== Homo sapiens Transmembrane protein 59 (TMEM59) ==

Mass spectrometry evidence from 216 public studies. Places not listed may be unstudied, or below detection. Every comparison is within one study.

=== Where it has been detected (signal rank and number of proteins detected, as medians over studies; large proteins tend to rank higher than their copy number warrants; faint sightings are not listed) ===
- Ewing sarcoma cells [no. 260 of 7300 (1 study)]
- COR-L24 cells [no. 290 of 8500 (1 study)]
- bone marrow mesenchymal stem cells [no. 240 of 1700 (1 study)]
- soleus muscle [no. 730 of 5800 (1 study)]
- IMR-90 cells [no. 1100 of 7500 (1 study)]
- hepatic stellate cells [no. 1800 of 6400 (1 study)]
- coronary artery smooth muscle cells [no. 1300 of 3400 (1 study)]
- LM2 cells [no. 2100 of 7400 (1 study)]
- NCI-H660 cells [no. 2400 of 9500 (1 study)]
- melanoma cells [no. 2200 of 7400 (1 study)]
- SW480 and SW620 cells [no. 1600 of 3700 (1 study)]
- Flp-In 293 cells [no. 2400 of 7700 (1 study)]
- U251 cells [no. 1700 of 3600 (1 study)]
- A-498 cells [no. 1800 of 3300 (1 study)]
- ECRF24 cells [no. 1800 of 3300 (1 study)]
- CaOV3 cells [no. 2300 of 5000 (1 study)]
- OCI-Ly1 cells [no. 3000 of 7900 (1 study)]
- MelJuSo cells [no. 2800 of 6700 (1 study)]
- MFM223 and MDA-MB-231 cells [no. 2900 of 6900 (1 study)]
- renal proximal tubular epithelial cells [no. 2800 of 6400 (1 study)]
- 1321N1 cells [no. 3600 of 11000 (1 study)]
- renal proximal tubular epithelial cells (Homo sapiens with BK polyomavirus) [no. 2800 of 6400 (1 study)]
- Panc 10.05 cells [no. 2600 of 5500 (1 study)]
- skin fibroblasts [no. 2500 of 5100 (2 studies, 2000 to 3000)]
- VCaP cells [no. 3000 of 7100 (1 study)]
- BxPC-3 cells [no. 2100 of 3400 (2 studies)]
- BT-549 cells [no. 2800 of 5900 (4 studies, 2300 to 3400)]
- HPAC cells [no. 2900 of 6100 (1 study)]
- MD55A3 cells [no. 3300 of 7700 (1 study)]
- KM12 cells [no. 3100 of 6700 (1 study)]
- A549-ACE2 cells (Homo sapiens with Severe acute respiratory syndrome-related coronavirus) [no. 2800 of 5700 (1 study)]
- Tig120 fibroblasts [no. 2200 of 3500 (1 study)]
- colorectal cancer organoids [no. 3000 of 6200 (1 study)]
- MDA-MB-231 cells [no. 2900 of 5500 (10 studies, middle half 1700 to 3600)]
- WM239A cells [no. 3300 of 7200 (1 study)]
- TT cells [no. 3600 of 8100 (1 study)]
- SK-MEL-28 cells [no. 4200 of 11000 (1 study)]
- CD4+ T cells [no. 3500 of 7700 (1 study)]
- 1BR3-hTERT cells [no. 3500 of 7400 (1 study)]
- A549-ACE2 cells [no. 3100 of 5700 (1 study)]
- LM3 cells [no. 3000 of 5300 (1 study)]
- SW1463 cells [no. 3800 of 8600 (1 study)]
- patient-derived tumoroids [no. 3400 of 6600 (1 study)]
- SaOS-2 cells [no. 3500 of 7000 (1 study)]
- cerebral organoids [no. 3300 of 6100 (1 study)]
- osteoblasts [no. 3500 of 7100 (1 study)]
- OECM-1 cells [no. 3500 of 6700 (1 study)]
- Huh7 cells (Homo sapiens with SARS coronavirus) [no. 3400 of 6500 (1 study)]
- dermal fibroblasts [no. 3300 of 6200 (4 studies, 1900 to 5200)]
- A549-ACE2 cells (Homo sapiens with Severe acute respiratory syndrome coronavirus 2) [no. 3300 of 5700 (1 study)]
- keratinocytes [no. 3000 of 4900 (1 study)]
- germinal vesicle oocytes [no. 3400 of 6000 (1 study)]
- HEK293 cells [no. 3800 of 7600 (8 studies, middle half 2800 to 5300)]
- gastric cancer cell lines [no. 3800 of 7500 (1 study)]
- sperm [no. 3600 of 6800 (2 studies, 2800 to 4500)]
- 293T cells [no. 3200 of 5400 (2 studies, 1600 to 4900)]
- exocrine pancreas [no. 3600 of 6700 (1 study)]
- pancreatic islets [no. 3900 of 6900 (1 study)]
- valve interstitial cells [no. 4100 of 7600 (1 study)]
- intestinal organoid monolayers (Homo sapiens with microbial community) [no. 3700 of 6300 (1 study)]
- Huh7 cells [no. 4100 of 7400 (5 studies, 2300 to 4400)]
- mesenchymal stem cells [no. 3800 of 6300 (1 study)]
- cultured adipocytes [no. 3800 of 6000 (1 study)]
- skin organoid epidermis [no. 4100 of 7100 (1 study)]
- 2-cell embryo [no. 3900 of 6100 (1 study)]
- cholangiocytes [no. 4300 of 7500 (1 study)]
- Huh7 cells (Homo sapiens with Severe acute respiratory syndrome coronavirus 2) [no. 4400 of 7600 (1 study)]
- bronchial epithelial cells [no. 3700 of 5500 (1 study)]
- KM12L4a cells [no. 3800 of 5600 (1 study)]
- RCC4 cells [no. 4000 of 6300 (1 study)]
- HepG2 cells [no. 4400 of 7600 (6 studies, 680 to 6000)]
- HCT-15 cells [no. 3900 of 5900 (2 studies, 3400 to 4400)]
- mammary xenograft tumor (Homo sapiens with Mus musculus) [no. 4600 of 8100 (1 study)]
- colon organoids [no. 4400 of 7400 (1 study)]
- pericytes (Homo sapiens with Severe acute respiratory syndrome coronavirus 2) [no. 4100 of 6500 (1 study)]
- proximal tubular epithelial cells [no. 4100 of 6400 (1 study)]
- HAP1 cells [no. 4500 of 7600 (1 study)]
- PEO1 cells [no. 4200 of 6300 (1 study)]
- pericytes (Homo sapiens with Human immunodeficiency virus 1 with Severe acute respiratory syndrome coronavirus 2) [no. 4300 of 6500 (1 study)]
- HT-29 cells [no. 5200 of 9400 (2 studies, 4000 to 6400)]
- THP-1 cells [no. 4400 of 6600 (2 studies, 4100 to 4600)]
- iPSC-derived astrocytes [no. 4500 of 6900 (2 studies, 4200 to 4800)]
- embryonic stem cells [no. 4500 of 6900 (1 study)]
- lentoid bodies [no. 5100 of 8700 (1 study)]
- induced pluripotent stem cells [no. 4500 of 6700 (3 studies, 3700 to 4900)]
- N/TERT-1 keratinocytes [no. 4500 of 6900 (1 study)]
- AsPC-1 cells [no. 4500 of 6700 (1 study)]
- KM12SM cells [no. 4500 of 6700 (1 study)]
- MIA PaCa-2 cells [no. 4600 of 7000 (3 studies, 3600 to 5300)]
- organotypic epidermis [no. 4500 of 6700 (1 study)]
- jejunal enteroids [no. 4600 of 6700 (1 study)]
- 293T cells (Homo sapiens with Severe acute respiratory syndrome coronavirus 2) [no. 4800 of 7600 (1 study)]
- SW620 cells [no. 4500 of 6500 (1 study)]
- OVCAR-3 cells [no. 4800 of 7300 (1 study)]
- GAMG cells [no. 4800 of 7400 (1 study)]
- MDA-MB-468 cells [no. 5900 of 11000 (1 study)]
- HT-1080 cells [no. 5400 of 8900 (1 study)]
- glioma stem cells [no. 5300 of 8500 (2 studies, 3700 to 6900)]
- LS1034 cells [no. 5100 of 7900 (1 study)]
- RKO cells [no. 4900 of 7300 (1 study)]
- OV231 cells [no. 4900 of 7200 (1 study)]
- ARPE-19 cells [no. 5300 of 8300 (1 study)]
- EBC-1 cells [no. 4900 of 7100 (1 study)]
- MCF-7 cells [no. 5300 of 8000 (5 studies, 4400 to 5500)]
- foreskin fibroblasts [no. 5600 of 8800 (1 study)]
- SU.86.86 cells [no. 5300 of 7900 (1 study)]
- PC-3 cells [no. 5300 of 7600 (3 studies, 5000 to 5500)]
- A549 cells [no. 5400 of 7900 (3 studies, 4100 to 5800)]
- kidney tubular epithelial cells [no. 6100 of 9200 (1 study)]
- T-REx-293 cells [no. 6000 of 8900 (1 study)]
- LS180 cells [no. 6600 of 11000 (1 study)]

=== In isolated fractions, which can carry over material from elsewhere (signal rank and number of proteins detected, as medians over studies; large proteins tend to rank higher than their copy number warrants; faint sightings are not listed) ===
- myoblasts, membranes [no. 190 of 3000 (1 study)]
- MRC-5 cells, membranes [no. 250 of 2800 (1 study)]
- HEK293T cells, lysosomes [no. 270 of 2700 (1 study)]
- BxPC-3 cells, extracellular vesicles (Homo sapiens with Rattus norvegicus) [no. 260 of 960 (1 study)]
- vascular smooth muscle cells, extracellular vesicles [no. 580 of 3900 (1 study)]
- ARPE-19 cells, extracellular vesicles [no. 390 of 1700 (1 study)]
- OMM2.5 cells, extracellular vesicles [no. 450 of 1600 (1 study)]
- A549 cells, early endosomes (Homo sapiens with Influenza A virus) [no. 1200 of 7400 (1 study)]
- IMR-90 cells, insoluble fraction [no. 1200 of 7300 (1 study)]
- SK-N-BE(2)-C cells, plasma membrane [no. 1000 of 4900 (1 study)]
- NB-EBC1 cells, plasma membrane [no. 1300 of 5000 (1 study)]
- A549 cells, late endosomes (Homo sapiens with Influenza A virus) [no. 1600 of 7200 (1 study)]

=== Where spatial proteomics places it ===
- Golgi apparatus, including endosome and lysosome [HCC827 cells, MCF7 cells, U251 cells]
- plasma membrane [SGBS adipocytes, SGBS preadipocytes, A549 cells]
- lysosome [HFFF2 cells, iNeurons]

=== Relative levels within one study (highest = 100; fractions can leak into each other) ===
- stomach cancer cell lines 100, prostate cancer cell lines 81, pancreas cancer cell lines 80, central nervous system cancer cell lines 74, down to haematopoietic and lymphoid cancer cell lines 38
- BT-549 cells 100, HCC70 cells 33, HCC1569 cells 32, HCC1954 cells 28, down to MCF7 cells 23
- BT-549 cells 100, HCC1937 cells 28, MDA-MB-231 cells 27, SUM185PE cells 27, down to MDA-MB-468 cells 25
- SK-MEL-3 cells 100, G-361 cells 36, SK-MEL-1 cells 35, RPMI-7951 cells 8, down to A375 cells 5
- COG-LL-317 cells 100, KARPAS-45 cells 61, COG-LL-402h cells 40, COG-LL-332h cells 34, down to Jurkat cells 16
- COR-L24 cells 100, TT cells 5, SU.86.86 cells 1, KYSE-270 cells 1
- Panc 10.05 cells 100, HPAC cells 92, AsPC-1 cells 31, MIA PaCa-2 cells 12, down to SW1990 cells 1
- CaOV3 cells 100, KURAMOCHI cells 21
- fractions of MDA-MB-231 cells: blebbisomes 100, small extracellular vesicles 63, motile vesicles 43, large extracellular vesicles 22

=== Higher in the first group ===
- human 22Rv1 prostate cancer cells; long-term zinc treatment vs untreated: 78x (n=3)
- human A375 melanoma cells; CR-1-31-B (10 nM, 36 h) vs DMSO: 2.9x (n=4)
- human A549 lung adenocarcinoma cells pre-treated with interferon alpha; RTCB knockout vs non-targeting control, both pre-treated with interferon alpha: 2x (n=4)
- extracellular vesicles isolated from human amniotic fluid; term vs second trimester gestation: 8.5x (n=6)
- human BT-549 breast cancer cells vs human MCF-10A breast epithelial cells; BT-549 triple-negative breast cancer cells vs non-tumorigenic MCF-10A cells: 7.1x (n=9)
- primary human CD4 T cells; 1000 U interferon-beta vs vehicle at time point 7: 1.7x (n=4)
- primary human intrahepatic cholangiocytes grown in culture; 3 µM Compound X (18 h) vs DMSO vehicle: 2.4x (n=3)
- differentiated epithelial cells of human colon organoids grown in vitro vs stem cells of human colon organoids grown in vitro; differentiated cells vs stem cells: 1.5x (n=3)
- primary human coronary artery endothelial cells cultured for 7 days; 1% O2 vs 20% O2 for 7 days: quantified only in 1% O2 (n=5)
- cultured human cells; covalent PIN1 inhibitor CL41 vs DMSO: 2x (n=2)
- cultured human cells; covalent PIN1 inhibitor CL71 vs DMSO: 1.9x (n=2)
- cultured human cells; covalent PIN1 inhibitor CL74 vs DMSO: 1.5x (n=2)
- cultured human cells (FamC set); Torin vs DMSO: 1.3x (n=4)
- cultured human cells (FamC set); Torin plus ATR inhibitor vs Torin alone: 6x (n=4)
- cultured human cells (FamB set); Torin plus ATR inhibitor vs Torin alone: 7.4x (n=4)
- cultured human cells; STM METTL3 inhibitor vs DMSO: 1.7x (n=4)
- human Hap1 cells; chloroquine vs untreated: 31x (n=2)
- human Hap1 cells; chloroquine vs untreated, both DDI2 knockout: 20x (n=2)
- human HCC827 lung adenocarcinoma cells; gefitinib-resistant HCC827/GR vs parental HCC827: 2.1x (n=3)
- human HCT116 cells with auxin-inducible degron-tagged UPF1; auxin-induced UPF1 depletion (24 h) vs DMSO: 1.6x (n=4)
- mitochondria isolated from human HEK293 cells; MG132 vs untreated, in wild type: 2x (n=3)
- human HEK-293 cells; ferric ammonium citrate vs vehicle: 2.7x (n=3)
- human HEK293 cells; alternative oxidase expression vs none, in COX4I1/COX4I2 knockout cells: 3x (n=3, technical repeats)
- human HEK293 cells; alternative oxidase expression vs none, in COX6B1 knockout cells: 8.2x (n=3, technical repeats)
- human HEK293 cells; AOX expression in COX6B1 knockout vs COX6B1 knockout: 3.4x (n=3)
- human HEK293T cells; chronic heat stress 39 °C for 1 day vs 37 °C, wild type: 2.5x (n=3)
- human HEK293T cells; chronic heat stress 39 °C for 4 days vs 37 °C, Hsp90α knockout: 2.1x (n=3)
- extracellular vesicles from human HEK-293T cells; TSPAN3 overexpression vs CD63 overexpression: 1.7x (n=3)
- human HEK293T cells; miR-34a vs negative control siRNA: 1.4x (n=5)
- human HEK293T cells; abasic-modified miR-34a vs negative control siRNA: 1.4x (n=5)
- human HEK293T cells; MG132 vs DMSO in complete medium: quantified only in MG132 complete (n=4)
- human HEK293T cells; MG132 vs DMSO in cysteine-free medium: quantified only in MG132 cys-free (n=4)
- lysosomes purified from human HEK293T cells; LYSET knockout vs wild type: 2.2x (n=3)
- human HepG2 cells; simvastatin (25 µM, 48 h) vs vehicle control: quantified only in simvastatin (n=3, technical repeats)
- human HFF-1 foreskin fibroblasts; HCMV infection (72 h) vs mock, in wild-type cells: 1.5x (n=4)
- human HFF-1 foreskin fibroblasts; HCMV infection (48 h) vs mock, in ZAP knockout cells: 1.6x (n=4)
- human HFFF-TERT fibroblasts; MG132 (from 2 h after infection) vs no MG132, in vaccinia virus infection at 12 h: 4.7x (n=3)
- human HMC3 microglial cells; Torin2 (24 h) vs DMSO: 2.3x (n=3)
- human HT-1080 fibrosarcoma cells; elesclomol with CuCl2 vs vehicle (DMSO): 1.4x (n=3)
- human HT-1080 fibrosarcoma cells; RSL3 vs vehicle (DMSO): 2.6x (n=3)
- human HT29 colorectal cancer cells; PHD2 and GSTP1 double knockout vs control: 3.7x (n=3)
- human Huh7 hepatoma cells; SARS-CoV infection (24 h) vs mock: 1.4x (n=3)
- human Huh7 hepatoma cells; 1 mM FAC vs untreated: 2x (n=4)
- human Huh7 hepatoma cells; 10 mM FAC vs untreated: 5.1x (n=4)
- human Huh7 hepatoma cells; 1 mM FAC with copper vs untreated: 2.6x (n=4)
- human Huh7 hepatoma cells; 10 mM FAC with copper vs untreated: 4.3x (n=4)
- human Ff-I01 iPSCs differentiated into hepatocyte-like cells in 2D culture; day 11 of differentiation vs day 0 iPSCs: 2.4x (n=3)
- human Ff-I01 iPSCs differentiated into hepatocyte-like cells in 2D culture; day 13 of differentiation vs day 0 iPSCs: 5.3x (n=3)
- human Ff-I01 iPSCs differentiated into hepatocyte-like cells in 2D culture; day 17 of differentiation vs day 0 iPSCs: 5.9x (n=2)
- human Ff-I01 iPSCs differentiated into hepatocyte-like cells in 2D culture; day 21 of differentiation vs day 0 iPSCs: 3.6x (n=3)
- human K029A melanoma cells; chronic BRAF-inhibitor resistant vs parental, both DMSO-treated: 2.6x (n=3)
- chronically BRAF-inhibitor adapted human K029A melanoma cells; pitavastatin (24 h) vs DMSO, in LacZ-expressing cells: 1.6x (n=3)
- human K562 leukemia cells; CDS2 knockout vs control sgRNA: 4.3x (n=4)
- lysosomes isolated by Lyso-IP from human K562 CRISPRi cells (total lysosomal extract); ATP6V1E1 knockdown vs non-targeting control: 6.4x (n=3)
- human KGN granulosa tumor cells; 50 µM forskolin (24 h) vs ethanol solvent control: 1.9x (n=3)
- membrane proteins from human lung adenocarcinoma cell lines; CL1-5 cell line vs CL1-0 cell line: 5.2x (n=3)
- human MDA-MB-231 breast cancer cells; PLXNB2 siRNA knockdown vs control siRNA, both as clusters: 2.3x (n=3)
- human MDA-MB-231 triple-negative breast cancer cells; cisplatin-resistant vs cisplatin-sensitive: 2.1x (n=3)
- human MDA-MB-231 triple-negative breast cancer cells; cisplatin-resistant vs cisplatin-sensitive: 2.3x (n=3)
- human MDA-MB-231 breast cancer cells; palbociclib (7 days) vs DMSO, in serum-containing medium: 3.2x (n=2)
- human MDA-MB-231 breast cancer cells; palbociclib (7 days) vs DMSO, serum-free medium for the last 24 h: 1.6x (n=3)
- human MDA-MB-231 breast cancer cells vs human MCF-10A breast epithelial cells; MDA-MB-231 triple-negative breast cancer cells vs non-tumorigenic MCF-10A cells: 18x (n=9)
- human MDA-MB-231 triple-negative breast cancer cells; radioresistant vs parental (radiosensitive): 2.6x (n=3)
- human MIA PaCa-2 pancreatic cancer cells; JPH203 plus MK-2206 vs JPH203 alone: 2.5x (n=3)
- human NCI-H1944 lung adenocarcinoma cells; IFN-γ (48 h) vs no IFN-γ, both with PTP4A1 siRNA: 1.7x (n=3)
- human OCI-Ly18 diffuse large B cell lymphoma cells; EZH2 inhibitor vs DMSO: 1.6x (n=4)
- human OCI-Ly18 diffuse large B cell lymphoma cells; DOT1L inhibitor plus EZH2 inhibitor vs DMSO: 1.7x (n=4)
- human OCI-Ly7 diffuse large B cell lymphoma cells; EZH2 inhibitor vs DMSO: 1.6x (n=4)
- human OCI-Ly8 diffuse large B cell lymphoma cells; EZH2 inhibitor vs DMSO: 1.6x (n=4)
- human OCI-Ly8 diffuse large B cell lymphoma cells; DOT1L inhibitor plus EZH2 inhibitor vs DMSO: 1.7x (n=4)
- human OV81.2 ovarian cancer cells; wheldone (1 µM, 24 h) vs DMSO: 1.7x (n=3)
- human PANC-1 pancreatic cancer cells; RMC-7977 (168 h) vs DMSO: 2.5x (n=3)
- human PSN1 pancreatic cancer cells; JNJ-64619178 plus indisulam (96 h) vs DMSO: 1.6x (n=8)
- human SH-SY5Y neuroblastoma cells; differentiation for 10 days vs undifferentiated, wild type: 3.3x (n=3)
- human SK-MEL-2 melanoma cells; CDS2 knockout vs control sgRNA: 2.2x (n=4)
- human SU-DHL-6 diffuse large B cell lymphoma cells; EZH2 inhibitor vs DMSO: 1.5x (n=4)
- human SU-DHL-6 diffuse large B cell lymphoma cells; DOT1L inhibitor plus EZH2 inhibitor vs DMSO: 1.7x (n=4)
- human SW1222 colorectal cancer cells; hypoxia vs normoxia, both at pH 6.4: 1.8x (n=3)
- human SW620 colorectal adenocarcinoma cells; Pladienolide B (1.5 nM, 48 h) vs untreated: 1.6x (n=3)
- human TOV-112D ovarian cancer cells treated with transfection reagent; tRNALeu(TAA) transfection vs no tRNA, both with 100 nM camptothecin: 1.5x (n=3)
- small extracellular vesicles from human triple-negative breast cancer cells; chloroquine vs untreated: 2x (n=3)
- small extracellular vesicles from human triple-negative breast cancer cells; chloroquine vs untreated, both in MAP1LC3B knockout: 2.1x (n=2)
- human VL-17A cells (HepG2 derivative overexpressing alcohol dehydrogenase and CYP2E1); 100 mM ethanol for 48 h vs untreated: 1.6x (n=5)
- human WERI-RB1 retinoblastoma cells; etoposide-resistant WERI-ETOR vs parental WERI-RB1: quantified only in WERI-ETOR (n=5)

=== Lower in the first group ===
- human 22Rv1 prostate cancer cells vs human RWPE-1 benign prostate epithelial cells; 22Rv1 prostate cancer cells vs benign RWPE-1 cells, both in MEM: 2.5x (n=3)
- human A375 melanoma cells; riboflavin-deficient vs 1 µM riboflavin medium, 96 h: 1.8x (n=5)
- human A375 melanoma cells; riboflavin-deficient vs 1 µM riboflavin medium, 144 h: 1.6x (n=5)
- human A549-ACE2 cells; tubercidin vs DMSO, SARS-CoV infected: 1.6x (n=4)
- differentiated polarized monolayers of human ARPE-19 cells; LPS (24 h) vs untreated: 1.3x (n=3)
- human BxPC-3 pancreatic ductal adenocarcinoma cells; RS-35d (20 µM, 24 h) vs DMSO vehicle: 2.6x (n=3)
- human Calu-3 cells; SARS-CoV-2 infection (24 h) vs mock: 2.1x (n=3)
- 10-week cortical organoids differentiated from human induced pluripotent stem cells vs human induced pluripotent stem cells (UCLiOO017-A-1 line); cortical organoids (IDMA medium) vs undifferentiated iPSCs: quantified only in iPSC (n=3)
- patient-derived GNS166 glioma stem cells cultured as adherent neural stem cell cultures; 5 µM FRB44 vs untreated: 1.9x (n=4)
- human HEK293 cells; COX6B1 knockout vs wild type: 3.9x (n=3)
- human HEK293 cells; ATP5F1B knockout vs wild type: 1.5x (n=3)
- human HEK293 cells; SDHA knockout vs control: 2.2x (n=3)
- human HEK cells with inducible His-tagged SPG7; doxycycline-induced SPG7 E409Q vs uninduced (DMSO): 1.6x (n=5)
- extracellular vesicles from human HEK-293T cells; TSPAN2 overexpression vs CD63 overexpression: 19x (n=3)
- human HEK293T cells; DMAC1 knockout vs wild type: quantified only in wild type (n=3)
- human HEK293T cells; NDUFB10 knockout vs wild type: quantified only in wild type (n=3)
- human HepG2 hepatoma cells; acetaminophen vs DMSO vehicle: 4.7x (n=3)
- human HepG2 hepatoma cells; diclofenac vs DMSO vehicle: 3.8x (n=3)
- human HFFF-TERT fibroblasts; vaccinia virus 8 h vs 18 h mock: 2x (n=3)
- human HFFF-TERT fibroblasts; vaccinia virus 12 h vs 18 h mock: 3.5x (n=3)
- human HFFF-TERT fibroblasts; vaccinia virus 18 h vs 18 h mock: 4x (n=3)
- human HL-60 acute myeloid leukemia cells; venetoclax-azacitidine resistant subline vs parental: 3.1x (n=4)
- human HMC3 microglial cells; narciclasine (24 h) vs DMSO: 5.7x (n=3)
- human Huh7 hepatoma cells; MERS-CoV infection (24 h) vs mock: 1.8x (n=3)
- NP-40-insoluble fraction of human IMR90 lung fibroblasts; replicative senescent vs proliferative, both ATP-supplemented: 1.6x (n=4)
- proliferative early-passage human IMR90 lung fibroblasts; Inflachromene (5 days) vs untreated: 1.7x (n=3)
- proliferative early-passage human IMR90 lung fibroblasts; hydrogen peroxide (2 h, lysed 24 h later) vs untreated: 1.6x (n=3)
- human IMR90 lung fibroblasts; replicative senescence vs proliferative, both treated with 8 uM Bortezomib for 4 h: 1.7x (n=4)
- induced hepatocytes differentiated from human iPSCs in culture vs human induced pluripotent stem cells; induced hepatocytes vs iPSCs, both control: 1.7x (n=5)
- H9 human embryonic stem cells differentiating into induced neurons by NGN2 induction; day 4 vs day 0 of neuronal differentiation: 2.1x (n=2)
- H9 human embryonic stem cells differentiating into induced neurons by NGN2 induction; day 6 vs day 0 of neuronal differentiation: 1.8x (n=2)
- H9 human embryonic stem cells differentiating into induced neurons by NGN2 induction; day 8 vs day 0 of neuronal differentiation: 1.7x (n=2)
- H9 human embryonic stem cells differentiating into induced neurons by NGN2 induction; day 10 vs day 0 of neuronal differentiation: 1.6x (n=2)
- H9 human embryonic stem cells differentiating into induced neurons by NGN2 induction; day 12 vs day 0 of neuronal differentiation: 1.8x (n=2)
- human induced pluripotent stem cells 201B7 vs human dermal fibroblasts HDF1388 in culture; iPSC 201B7 vs parental dermal fibroblasts: 3x (n=3)
- human JMSU1 bladder cancer cells; erdafitinib-resistant vs parental: 2.7x (n=3)
- human LNCaP prostate cancer cells vs human RWPE-1 benign prostate epithelial cells; LNCaP prostate cancer cells vs benign RWPE-1 cells, both in MEM: 7x (n=3)
- human LNCaP cells; compound T (48 h) vs DMSO: 2.4x (n=3)
- human MDA-MB-231 breast cancer cells; Melbourne Medium vs conventional DMEM, both in 2D culture: 8.1x (n=4)
- human NCI-H510 small cell lung cancer cells with doxycycline-inducible ONECUT2; ONECUT2 induction with doxycycline vs uninduced: 2x (n=4)
- human PC3 prostate cancer cells vs human RWPE-1 benign prostate epithelial cells; PC3 prostate cancer cells vs benign RWPE-1 cells, both in MEM: 3.2x (n=3)
- human induced pluripotent stem cell-derived retinal pigment epithelium monolayers; 12 h after enzymatic dissociation vs undissociated monolayer: 2.8x (n=3)
- human induced pluripotent stem cell-derived retinal pigment epithelium monolayers; 48 h after enzymatic dissociation vs undissociated monolayer: 2.7x (n=3)
- human RWPE-1 benign prostate epithelial cells; KSFM vs MEM culture medium in RWPE-1 cells: 2.4x (n=3)
- PMA-differentiated human THP-1 macrophages; MVA infection (4 h) vs mock-infected (4 h): 1.8x (n=2)
- PMA-differentiated human THP-1 macrophages; MVA infection (12 h) vs mock-infected (12 h): 1.7x (n=2)
- PMA-differentiated human THP-1 macrophages; MVA infection with cytosine arabinoside (12 h) vs mock-infected (12 h): 1.6x (n=2)

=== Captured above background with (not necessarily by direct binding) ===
- anti-HA pull-downs from human A549 cells expressing HA-tagged viral proteins; HA-SARS-CoV-2 ORF3 pull-down vs control pull-down: 26x (n=4)
- anti-HA pull-downs from human A549 cells expressing HA-tagged viral proteins; HA-SARS-CoV-2 NSP6 pull-down vs control pull-down: quantified only in SARS2 NSP6 (n=4)
- anti-FLAG pull-downs from human BT-12 atypical teratoid rhabdoid tumor cells; 3xFLAG-AMBRA1 pull-down vs 3xFLAG alone, both with pevonedistat: quantified only in BT12 AMBRA1 inhibitor (n=5)
- anti-EZH1 pull-downs from human fibroblasts vs anti-IgG pull-downs from human fibroblasts; EZH1 pull-down vs IgG control, quiescent cells: quantified only in Quiescent EZH1 (n=3)
- lysosome immunoprecipitates (LysoIP, HA-tagged) from patient-derived glioblastoma stem-like cells vs FLAG-tag control immunoprecipitates from patient-derived glioblastoma stem-like cells; HA lysosome IP vs FLAG control IP, both DMSO-treated: quantified only in HA DMSO (n=4)
- lysosome immunoprecipitates (LysoIP, HA-tagged) from patient-derived glioblastoma stem-like cells vs FLAG-tag control immunoprecipitates from patient-derived glioblastoma stem-like cells; HA lysosome IP vs FLAG control IP, both mepazine-treated: 26x (n=4)
- anti-FLAG pull-downs from human HaCaT keratinocytes expressing FLAG-tagged dengue virus envelope protein; wild-type envelope pull-down vs control pull-down: quantified only in HaCaT WT E (n=3)
- anti-FLAG pull-downs from human HaCaT keratinocytes expressing FLAG-tagged dengue virus envelope protein; E273T envelope pull-down vs control pull-down: quantified only in HaCaT E273T (n=3)
- BirA*-FLAG bait BioID streptavidin pull-downs from human Flp-In T-REx 293 cells; Kir2.1 Δ314-315 mutant BioID vs transmembrane control BioID: quantified only in Kir2.1 mutant (n=3)
- lysosome immunoprecipitations from human 293T cells expressing tagged TMEM192; TMEM192-3xHA vs TMEM192-2xFLAG IP, in parental cells: quantified only in PAR HA LysoIP (n=4)
- lysosome immunoprecipitations from human 293T cells expressing tagged TMEM192; TMEM192-3xHA vs TMEM192-2xFLAG IP, in TECPR2 mutant cells: quantified only in MUT HA LysoIP (n=4)
- probe-labelled, click-enriched proteins from human HEK293T cells overexpressing ZDHHC7; ZDHHC7(L57G) vs wild-type ZDHHC7, both labelled with 20-Bz probe: quantified only in L57G mutant (n=4)
- NeutrAvidin pull-downs of clicked lipid-probe-labelled proteins from human HEK293T cells; YnPal probe vs palmitic acid control: quantified only in YnPal wild type (n=2)
- APEX proximity-labelling pull-downs from human HEK293T cells; APEX-p62 pull-down vs APEX alone: quantified only in APEX-p62 (n=5)
- streptavidin pull-downs of biotinylated AviTag-ubiquitin from human HEK293T cells co-expressing HA-BirA fusions; BirA-TRIM2 wild type vs BirA alone, no proteasome inhibitor: 2x (n=2)
- anti-myc pull-downs from human HEK293T cells; EMC1-myc (Bpa variants) pull-down vs empty vector control: quantified only in EMC1-myc Bpa (n=4)
- streptavidin pull-downs of biotinylated proteins from human HEK293 T-REx cells expressing miniTurboID-V5; PRICKLE3 miniTurboID vs miniTurboID alone: quantified only in PRICKLE3 bait (n=5)
- anti-FLAG pull-downs from human Huh7 cells expressing FLAG-tagged dengue virus envelope protein; wild-type envelope pull-down vs control pull-down: quantified only in Huh7 WT E (n=3)
- anti-FLAG pull-downs from human Huh7 cells expressing FLAG-tagged dengue virus envelope protein; E273T envelope pull-down vs control pull-down: quantified only in Huh7 E273T (n=3)
- streptavidin pull-downs from patient-derived glioblastoma culture U3017MG; endocytosed biotinylated capture vs control capture, hypoxia: quantified only in Endocytosed hypoxia (n=3)
- streptavidin pull-downs from human U87MG glioma cells; endocytosed biotinylated capture vs control capture, normoxia: 9x (n=3)
- streptavidin pull-downs from human U87MG glioma cells; endocytosed biotinylated capture vs control capture, hypoxia: 11x (n=3)

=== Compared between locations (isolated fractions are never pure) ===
- Homo sapiens; hepatic stellate cells vs hepatocytes: quantified only in Stellate cells (n=3)
- Homo sapiens; KURAMOCHI vs CAOV3 cells: 4.8x lower (n=6)

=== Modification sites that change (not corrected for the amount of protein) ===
- K315 ubiquitination (GlyGly-Lys) (Q9BXS4): human A549-ACE2 cells; SARS-CoV-2 infection (24 h) vs mock: 2.1x lower (n=4)